CXorf38 (Uncharacterized protein CXorf38), Homo sapiens (entries 1 to 184 of 369)

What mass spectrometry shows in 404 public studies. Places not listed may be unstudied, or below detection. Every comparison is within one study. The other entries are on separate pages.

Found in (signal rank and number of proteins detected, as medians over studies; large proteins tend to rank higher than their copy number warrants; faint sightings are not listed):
• iPSC-derived midbrain progenitor cells [rank 770 of 6700 (1 study)]
• HPAF-II cells [rank 790 of 4900 (1 study)]
• HPNE cells [rank 940 of 4900 (1 study)]
• Capan-2 cells [rank 1500 of 4900 (1 study)]
• pelvis bone marrow [rank 1600 of 5500 (1 study)]
• vertebra bone marrow [rank 1600 of 5400 (1 study)]
• THP-1 macrophages (Homo sapiens with Vaccinia virus) [rank 1900 of 7200 (1 study)]
• lymphoma cell lines [rank 2200 of 9100 (1 study)]
• IMR-90 cells [rank 2000 of 7500 (1 study)]
• iPSC-derived microglia [rank 1600 of 5000 (2 studies, 1300 to 2000)]
• JJN-3 cells [rank 2200 of 8400 (1 study)]
• HCCLM3 cells [rank 1900 of 5800 (1 study)]
• microglia [rank 2100 of 7200 (1 study)]
• EGI-1 cells [rank 2000 of 5800 (1 study)]
• MFM223 and MDA-MB-231 cells [rank 2200 of 6900 (1 study)]
• MUTZ-3 cells [rank 1800 of 4200 (1 study)]
• THP-1 macrophages [rank 2000 of 5500 (7 studies, 1400 to 3300)]
• LM3 cells [rank 2100 of 5300 (1 study)]
• iPSC-derived macrophages [rank 2100 of 5300 (3 studies, 2100 to 5800)]
• SD-1 cells [rank 2200 of 5700 (1 study)]
• Jurkat cells [rank 2500 of 7100 (10 studies, middle half 2100 to 3400)]
• PSN1 cells [rank 2800 of 8900 (1 study)]
• NCI-H929 cells [rank 2700 of 8500 (1 study)]
• LS1034 cells [rank 2700 of 7900 (1 study)]
• T cells [rank 2200 of 5100 (3 studies, 1800 to 2700)]
• SiHa cells (Homo sapiens with Human papillomavirus type 16) [rank 1900 of 3900 (1 study)]
• MIA PaCa-2 cells [rank 2200 of 5200 (3 studies, 1300 to 4800)]
• HMy2.C1R cells [rank 2700 of 7700 (1 study)]
• KBM-7 cells [rank 2700 of 7500 (1 study)]
• HEK293A cells [rank 2000 of 4400 (1 study)]
• H460 cells [rank 2500 of 6500 (1 study)]
• blood neutrophils [rank 2000 of 4100 (5 studies, 1700 to 2500)]
• leukemic stem/progenitor cells [rank 2800 of 7800 (1 study)]
• AML cells [rank 2400 of 5700 (2 studies, 2100 to 2600)]
• SW1463 cells [rank 2900 of 8600 (1 study)]
• neutrophils [rank 2000 of 4000 (2 studies, 1800 to 2200)]
• SUM159PT cells [rank 2500 of 6000 (4 studies, 2100 to 3400)]
• intestinal organoid monolayers (Homo sapiens with microbial community) [rank 2600 of 6300 (1 study)]
• monocyte-derived mature dendritic cells [rank 2000 of 3900 (1 study)]
• peripheral blood mononuclear cells [rank 2600 of 6300 (3 studies, 2300 to 4500)]
• granulosa cells [rank 2400 of 5700 (1 study)]
• HL-60 cells [rank 2500 of 5700 (3 studies, 2300 to 3300)]
• OCI cells [rank 1700 of 2600 (1 study)]
• blood [rank 1900 of 3400 (1 study)]
• U-937 cells [rank 2600 of 6400 (3 studies, 2400 to 3200)]
• sputum [rank 1700 of 2600 (1 study)]
• SW620 cells [rank 2700 of 6800 (3 studies, 1900 to 3200)]
• JHOC-5 cells [rank 2800 of 6900 (2 studies, 2500 to 3000)]
• HK-2 cells (Homo sapiens with Severe acute respiratory syndrome coronavirus 2) [rank 2200 of 4300 (1 study)]
• NCI-H292 cells [rank 2600 of 6000 (1 study)]
• OECM-1 cells [rank 2700 of 6700 (1 study)]
• SaOS-2 cells [rank 2800 of 7000 (1 study)]
• HUVEC [rank 2900 of 7500 (4 studies, 2500 to 5000)]
• low-density neutrophils [rank 1900 of 3200 (1 study)]
• SW480 cells [rank 2900 of 7400 (6 studies, 2500 to 3600)]
• cancer cell lines [rank 2800 of 6900 (2 studies, 1900 to 3800)]
• THP-1 cells (Homo sapiens with Mycobacterium marinum) [rank 1900 of 3100 (1 study)]
• HUVEC-CS cells [rank 2600 of 5900 (1 study)]
• H441 cells [rank 3100 of 7700 (2 studies, 2700 to 3400)]
• chronic lymphocytic leukemia cells [rank 2200 of 4000 (2 studies, 1600 to 2900)]
• colon cancer cells [rank 2800 of 6100 (1 study)]
• bone marrow plasma cells [rank 2700 of 5900 (1 study)]
• ovarian tumor [rank 3400 of 8900 (1 study)]
• U1 cells (Homo sapiens with Human immunodeficiency virus 1) [rank 2900 of 6400 (1 study)]
• medulloblastoma [rank 3300 of 8200 (1 study)]
• cultured breast cell line [rank 3000 of 6900 (1 study)]
• medulloblastoma tumor [rank 3300 of 8300 (1 study)]
• pleura [rank 2700 of 5500 (1 study)]
• mobilized peripheral blood CD34+ cells [rank 3400 of 8300 (1 study)]
• MOLT-4 cells [rank 2600 of 5000 (1 study)]
• low-grade serous ovarian carcinoma cell lines [rank 2800 of 5500 (1 study)]
• iPSC-derived dopaminergic neurons [rank 3500 of 8800 (1 study)]
• SK-N-BE(2) cells [rank 3300 of 7600 (1 study)]
• kidney tubular epithelial cells [rank 3600 of 9200 (1 study)]
• prostate tumor orthograft (Homo sapiens with Mus musculus) [rank 2100 of 3000 (1 study)]
• HFFF-TERT fibroblasts [rank 2900 of 5700 (1 study)]
• OCI-Ly1 cells [rank 3400 of 7900 (1 study)]
• OV81.2 cells [rank 3300 of 7200 (1 study)]
• GAMG cells [rank 3200 of 7000 (2 studies, 2900 to 3500)]
• telencephalic organoids [rank 3000 of 5900 (1 study)]
• cultured adipocytes [rank 3000 of 6000 (1 study)]
• colon organoids [rank 3300 of 7500 (1 study)]
• NALM-6 cells [rank 3500 of 8100 (1 study)]
• SKM-1 cells [rank 3000 of 6000 (1 study)]
• skull bone marrow [rank 2600 of 4300 (1 study)]
• jejunal enteroids [rank 3200 of 6700 (1 study)]
• CD4+CCR6+ T cells [rank 2800 of 5000 (1 study)]
• liver metastasis [rank 3300 of 7000 (1 study)]
• KM12SM cells [rank 3200 of 6700 (1 study)]
• U2OS cells [rank 3400 of 7500 (8 studies, middle half 3000 to 3800)]
• skin [rank 2900 of 5400 (1 study)]
• MCF10A cells [rank 3400 of 7400 (3 studies, 2800 to 3900)]
• MCF7 and T47D cells [rank 3400 of 7400 (1 study)]
• cancer-associated fibroblasts [rank 3300 of 6700 (2 studies, 2400 to 4100)]
• BT-474 cells [rank 3600 of 8000 (2 studies, 2700 to 4500)]
• induced pluripotent stem cells [rank 3600 of 7900 (6 studies, 2600 to 5200)]
• trophectoderm-like cells [rank 3800 of 8600 (1 study)]
• MM6 cells [rank 3100 of 5900 (1 study)]
• GSC456 glioblastoma stem cells [rank 3400 of 7000 (1 study)]
• Caco-2 cells [rank 3400 of 7100 (2 studies, 2700 to 4100)]
• brain [rank 3200 of 6300 (1 study)]
• HAP1 cells [rank 3500 of 7400 (6 studies, 3000 to 4500)]
• prostate cancer cells [rank 4000 of 9600 (1 study)]
• SH-SY5Y cells [rank 3900 of 9000 (6 studies, 3300 to 5900)]
• TEX cells [rank 3400 of 6800 (1 study)]
• MV4-11 cells [rank 3400 of 7000 (4 studies, 2300 to 3800)]
• SEM cells [rank 3700 of 8100 (1 study)]
• HEK293T cells [rank 3500 of 7100 (19 studies, middle half 2700 to 4000)]
• Ramos cells [rank 3100 of 5500 (4 studies, 2600 to 3300)]
• PLB-985 cells [rank 3200 of 5900 (1 study)]
• CD8+ CAR-T cells [rank 3300 of 6400 (1 study)]
• HEL92.1.7 cells [rank 3200 of 5800 (1 study)]
• T47D cells [rank 3400 of 6400 (2 studies, 3000 to 3700)]
• ML-2 cells [rank 3200 of 5800 (1 study)]
• brain organoids (Homo sapiens with Oropouche virus) [rank 3100 of 5200 (1 study)]
• SK-MEL-147 cells [rank 3800 of 8000 (1 study)]
• renal proximal tubular epithelial cells (Homo sapiens with BK polyomavirus) [rank 3700 of 7500 (1 study)]
• naive T cells [rank 3100 of 5400 (1 study)]
• Hep3B2.1-7 cells [rank 3400 of 6600 (1 study)]
• Burkitt lymphoma tumor [rank 3000 of 4900 (1 study)]
• Mono-Mac-6 cells [rank 3300 of 6000 (1 study)]
• renal proximal tubular epithelial cells [rank 3700 of 7500 (1 study)]
• memory T cells [rank 3200 of 5500 (1 study)]
• MCF-7 cells [rank 3500 of 6900 (13 studies, middle half 2900 to 3700)]
• DLD-1 cells [rank 4200 of 9300 (2 studies, 3500 to 4800)]
• SIG-M5 cells [rank 3300 of 5800 (1 study)]
• hESC-derived organoids [rank 3700 of 7200 (1 study)]
• OPM-2 cells [rank 3900 of 8100 (1 study)]
• A375R cells [rank 3300 of 5600 (1 study)]
• SET-2 cells [rank 3300 of 5900 (1 study)]
• SNU-C5 cells (Homo sapiens with Escherichia coli) [rank 4200 of 9100 (1 study)]
• OCI-AML5 cells [rank 3400 of 5900 (1 study)]
• Mast97 cells [rank 4100 of 8700 (1 study)]
• colorectal cancer organoids [rank 3400 of 6200 (1 study)]
• SNU-C5 cells [rank 3900 of 8000 (1 study)]
• double-positive cells [rank 3300 of 5800 (1 study)]
• KCNR cells [rank 4100 of 8700 (1 study)]
• CD4+ T cells [rank 3900 of 7700 (2 studies, 3100 to 4700)]
• Hs 578T cells [rank 3300 of 5500 (1 study)]
• Kasumi-1 cells [rank 3200 of 5200 (2 studies, 3000 to 3400)]
• Panc 10.05 cells [rank 3300 of 5500 (1 study)]
• mesenchymal stem cells [rank 3500 of 6300 (1 study)]
• HCT-15 cells [rank 3400 of 5900 (2 studies, 3200 to 3600)]
• Huh7 cells [rank 4000 of 8200 (5 studies, 2200 to 6500)]
• NCI-H1975 cells [rank 4000 of 7900 (1 study)]
• A549-hACE2 cells [rank 3700 of 6700 (1 study)]
• NCI-H660 cells [rank 4400 of 9500 (1 study)]
• SK-MEL-2 cells [rank 3600 of 6600 (1 study)]
• SKOV3-IP1 cells [rank 3600 of 6300 (1 study)]
• melanoma [rank 3900 of 7400 (2 studies, 3000 to 4700)]
• NB4 cells [rank 3500 of 6000 (1 study)]
• EOL-1 cells [rank 3400 of 5900 (1 study)]
• iPSC-derived astrocytes (Homo sapiens with JC polyomavirus) [rank 3900 of 7600 (1 study)]
• MelJuSo cells [rank 3700 of 6700 (1 study)]
• A549 cells (Homo sapiens with Severe acute respiratory syndrome coronavirus 2) [rank 3500 of 6000 (2 studies, 3100 to 3900)]
• umbilical vein endothelial cells [rank 3700 of 6500 (1 study)]
• MAST109 cells [rank 4200 of 8700 (1 study)]
• neurons [rank 3500 of 5800 (1 study)]
• PC-3 cells [rank 4000 of 7500 (5 studies, 3000 to 5000)]
• RS4;11 cells [rank 3500 of 5800 (1 study)]
• iPSC-derived neuronal cells [rank 4000 of 7600 (1 study)]
• CD4+ CAR-T cells [rank 3300 of 5100 (1 study)]
• A375 cells [rank 3600 of 6200 (9 studies, middle half 3300 to 3900)]
• QBI-293 cells [rank 3800 of 7000 (1 study)]
• OE33 cells [rank 3400 of 5500 (1 study)]
• monocyte-derived macrophages [rank 3500 of 5800 (4 studies, 2900 to 4600)]
• A549 cells [rank 4000 of 7400 (13 studies, middle half 3200 to 4500)]
• HEK293T cells (Homo sapiens with Severe acute respiratory syndrome coronavirus 2) [rank 3300 of 5200 (1 study)]
• HaCaT cells (Homo sapiens with Human alphaherpesvirus 1) [rank 3800 of 6600 (1 study)]
• HepG2 cells [rank 4000 of 7400 (2 studies, 2000 to 6000)]
• urothelial cells [rank 4000 of 7500 (1 study)]
• A549 cells (Homo sapiens with Influenza B virus) [rank 3400 of 5300 (1 study)]
• OCI-AML2 cells [rank 3600 of 6100 (1 study)]
• aortic smooth muscle cells [rank 3400 of 5300 (1 study)]
• 1321N1 cells [rank 4900 of 11000 (1 study)]
• LM2 cells [rank 4000 of 7100 (1 study)]
• KG-1 cells [rank 3600 of 6000 (1 study)]
• UT-7 cells [rank 3600 of 5900 (1 study)]
• PL-21 cells [rank 3600 of 5700 (1 study)]
• KM12C cells [rank 3900 of 6800 (1 study)]
• JeKo-1 cells [rank 3500 of 5500 (1 study)]
• SK-MEL-28 cells [rank 4900 of 11000 (1 study)]
• urothelial cells (Homo sapiens with BK polyomavirus) [rank 4100 of 7500 (1 study)]
• THP-1 cells [rank 3700 of 6100 (7 studies, 2600 to 4200)]